Title: Gallus gallus SLC30A9 Solute carrier family 30 member 9 [A0A1D5NVR1]

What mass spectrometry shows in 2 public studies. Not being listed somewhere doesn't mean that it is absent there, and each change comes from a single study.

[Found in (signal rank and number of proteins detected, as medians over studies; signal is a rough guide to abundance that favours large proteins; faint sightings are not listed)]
- brain | #4000 of 6300 (1 study)

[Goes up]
- chondrogenic micromass cultures from chicken embryonic limb bud chondroprogenitor cells; day 15 vs day 1 of chondrogenic culture: 2.2x (n=3)
- chondrogenic micromass cultures from chicken embryonic limb bud chondroprogenitor cells; day 6 vs day 1 of chondrogenic culture: 1.7x (n=3)